## atpF ATP synthase subunit b in Pseudomonas aeruginosa [Q9HT16]

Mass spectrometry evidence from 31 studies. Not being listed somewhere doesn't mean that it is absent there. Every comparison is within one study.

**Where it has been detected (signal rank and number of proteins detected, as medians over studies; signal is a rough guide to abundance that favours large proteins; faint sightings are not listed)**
* intracellular in epithelial cells (Pseudomonas aeruginosa with Homo sapiens) [rank 95 of 4200 (1 study)]
* cultured cells [rank 120 of 2400 (21 studies, middle half 92 to 230)]
* cultured cells (Pseudomonas aeruginosa with Pseudomonas phage WCHPA-P1) [rank 160 of 3400 (1 study)]
* cultured cells (Pseudomonas aeruginosa with Pseudomonas phage phiKZ) [rank 360 of 3000 (2 studies, 120 to 600)]
* pellicle biofilm [rank 930 of 1800 (1 study)]

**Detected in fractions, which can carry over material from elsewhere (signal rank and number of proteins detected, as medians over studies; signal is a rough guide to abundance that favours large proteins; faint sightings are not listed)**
* cultured cells, membranes [rank 43 of 2000 (2 studies, 30 to 56)]
* cultured cells, extracellular vesicles [rank 110 of 1500 (2 studies, 74 to 140)]
* cultured cells, soluble fraction [rank 150 of 2200 (1 study)]
* cultured cells, culture medium [rank 110 of 520 (2 studies, 62 to 160)]
* cultured cells, polyphosphate granule-enriched pellet [rank 190 of 720 (1 study)]

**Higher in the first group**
* Pseudomonas aeruginosa clinical isolate LESB58 grown in cation-adjusted Mueller-Hinton broth | carbenicillin (4 h) vs untreated 4 h control | 2-fold (n=4)

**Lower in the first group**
* Pseudomonas aeruginosa PA14 cultures | SsoPox W263I lactonase vs inactive SsoPox 5A8 | 1.8-fold (n=4)
* Pseudomonas aeruginosa PA14 cultures | SsoPox W263I plus GcL lactonases vs inactive SsoPox 5A8 | 1.5-fold (n=4)
* Pseudomonas aeruginosa PA14 liquid cultures | 6 h vs 1 h of growth | 2-fold (n=4)
* Pseudomonas aeruginosa PA14 liquid cultures | 10 h vs 1 h of growth | 2-fold (n=4)